# CBF5 H/ACA ribonucleoprotein complex subunit CBF5, Saccharomyces cerevisiae [P33322]

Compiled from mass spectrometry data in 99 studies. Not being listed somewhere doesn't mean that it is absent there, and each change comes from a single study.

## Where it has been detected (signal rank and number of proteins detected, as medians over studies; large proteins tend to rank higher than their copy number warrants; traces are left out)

* cultured cells  #450 of 3000 (85 studies, middle half 320 to 650)
* meiotic cells  #730 of 2600 (1 study)
* colonies  #740 of 2500 (1 study)

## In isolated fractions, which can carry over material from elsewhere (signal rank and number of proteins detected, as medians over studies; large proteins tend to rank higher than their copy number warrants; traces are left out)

* cultured cells, chromatin  #100 of 4300 (2 studies, 66 to 130)
* cultured cells, pellet fraction (high molecular weight complexes)  #46 of 830 (1 study)
* cultured cells, 12,000 g pellet  #100 of 3600 (1 study)
* cultured cells, 24,000 g pellet  #100 of 3400 (1 study)
* cultured cells, 6,000 g pellet  #140 of 4000 (1 study)
* cultured cells, 78,000 g pellet  #130 of 2800 (1 study)
* cultured cells, ribosomes  #140 of 1900 (1 study)
* cultured cells, 1,000 g pellet  #210 of 3900 (1 study)
* cultured cells, ER membranes, Rtn1 immunoisolation  #150 of 1600 (1 study)
* cultured cells, carbonate-washed membranes  #210 of 2900 (1 study)
* cultured cells, insoluble fraction  #240 of 3000 (2 studies, 220 to 270)
* cultured cells, 3,000 g pellet  #290 of 3900 (1 study)
* cultured cells, crude membranes  #280 of 3500 (1 study)
* cultured cells, size-exclusion fraction 5 (high molecular weight)  #120 of 610 (1 study)
* cultured cells, soluble fraction  #260 of 2700 (3 studies, 180 to 300)
* cultured cells, size-exclusion fraction 6 (high molecular weight)  #130 of 580 (1 study)
* cultured cells, cytosol  #330 of 2600 (1 study)
* cultured cells, nucleus  #430 of 3400 (2 studies, 91 to 770)
* cultured cells, ER membranes, Elo3 immunoisolation  #500 of 2100 (1 study)
* cultured cells, vacuoles  #590 of 2100 (1 study)

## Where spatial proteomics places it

* nucleus  yeast cells

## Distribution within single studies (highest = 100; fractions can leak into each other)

* fractions of cultured cells: ER membranes, Rtn1 immunoisolation 100, carbonate-washed membranes 43, crude membranes 32, whole 22
* fractions of cultured cells: 24,000 g pellet 100, 12,000 g pellet 80, 78,000 g pellet 80, 6,000 g pellet 55, down to cytosol 19

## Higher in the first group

* 12 °C vs 30 °C — Saccharomyces cerevisiae bioethanol strain Ethanol Red grown in anaerobic glucose-limited chemostats — 4.6x (n=3)
* 0.45 mM H2O2 (15 min) vs untreated, monosome fraction — sucrose gradient fractions of formaldehyde-crosslinked cytoplasmic extracts from Saccharomyces cerevisiae BY4741 cells — 3.3x (n=4)
* 10 mM 3-AT (15 min) vs untreated, monosome fraction — sucrose gradient fractions of formaldehyde-crosslinked cytoplasmic extracts from Saccharomyces cerevisiae BY4741 cells — 3.3x (n=4)
* 2 h recovery vs YPE growth, wild type — Saccharomyces cerevisiae cells — 1.7x (n=3)
* heat stress (39 C) vs unstressed, supernatant fraction — high-speed sedimentation fractions of cross-linked lysate of Saccharomyces cerevisiae cells expressing Myc-tagged Tpk3 — 1.7x (n=3)

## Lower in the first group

* tunicamycin (4 h) vs untreated — wild-type Saccharomyces cerevisiae cells grown in SCD medium — 1.5x (n=4)
* nitrogen limitation (C/N 30) vs carbon limitation — Saccharomyces cerevisiae chemostat cultures at dilution rate 0.2 per hour — 1.3x (n=2)
* nitrogen limitation (C/N 50) vs carbon limitation — Saccharomyces cerevisiae chemostat cultures at dilution rate 0.2 per hour — 1.5x (n=2)
* heat stress 37 °C for 30 min vs 25 °C, both with bortezomib — Saccharomyces cerevisiae cells in culture, treated with bortezomib — 1.6x (n=3)
* Zeocin vs untreated, in wild-type cells — chromatin fraction of alpha-factor G1-arrested Saccharomyces cerevisiae cells — 2.9x (n=3)
* tryptophan-lacking vs tryptophan-containing medium, both in hydroxyurea — ymr1∆ inp53∆ mutant Saccharomyces cerevisiae cells — 1.7x (n=3)
* 37 °C for 60 min vs 25 °C, Hsf1-depleted Msn2/4-deleted cells — Saccharomyces cerevisiae cells — 1.6x (n=3)
* Hsf1 depletion with Msn2/Msn4 deletion vs wild type, at 37 °C for 60 min — Saccharomyces cerevisiae cells — 1.7x (n=3)
* 42 °C for 30 min vs 25 °C, Hsf1-depleted Msn2/4-deleted cells — Saccharomyces cerevisiae anchor-away strain cells — 1.6x (n=3)
* 41°C for 4 h vs 25°C, in wild-type — Saccharomyces cerevisiae BY4741 cells grown in YPD — 1.9x (n=3)
* desiccated and rehydrated soluble fraction vs total lysate — clarified lysate of Saccharomyces cerevisiae BY4742 cells from log-phase culture — 1.9x (n=3)
* 2 ug/ml tunicamycin (3 h) vs untreated — whole-cell homogenate of Saccharomyces cerevisiae (strain SSY122) cells grown in SCD medium — 1.6x (n=3)
* ethanol vs glucose as carbon source, wild type — Saccharomyces cerevisiae cells — 1.9x (n=4)
* 37 °C vs 23 °C in wild type — mitochondria isolated from Saccharomyces cerevisiae YPH499 cells — 2.2x (n=4)

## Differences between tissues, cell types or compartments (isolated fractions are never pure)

* pellet vs supernatant fraction, unstressed — high-speed sedimentation fractions of cross-linked lysate of Saccharomyces cerevisiae cells expressing Myc-tagged Tpk3 — 16x higher (n=3)

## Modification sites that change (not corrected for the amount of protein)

* S395 phosphorylation (P33322): PKA inhibitor vs untreated, in exponential growth — Saccharomyces cerevisiae cells grown in SD medium — 3.3x lower (n=3)
* S395 phosphorylation (P33322): 8 days of starvation vs exponential growth, both untreated — Saccharomyces cerevisiae cells grown in SD medium — 3x lower (n=3)
* S398 phosphorylation (P33322): starvation vs exponential growth — Saccharomyces cerevisiae BY4741 cells — 3.1x lower (n=2)
* S399 phosphorylation (P33322): 8 days of starvation vs exponential growth, both untreated — Saccharomyces cerevisiae cells grown in SD medium — 2.5x lower (n=3)
* S399 phosphorylation (P33322): starvation vs exponential growth — Saccharomyces cerevisiae BY4741 cells — 3.7x lower (n=2)
* S47 phosphorylation (P33322): 8 days of starvation vs exponential growth, both untreated — Saccharomyces cerevisiae cells grown in SD medium — 4x higher (n=3)
* S47 phosphorylation (P33322): starvation vs exponential growth — Saccharomyces cerevisiae BY4741 cells — 1.7x lower (n=2)
* T378 phosphorylation (P33322): starvation vs exponential growth — Saccharomyces cerevisiae BY4741 cells — 5.6x higher (n=2)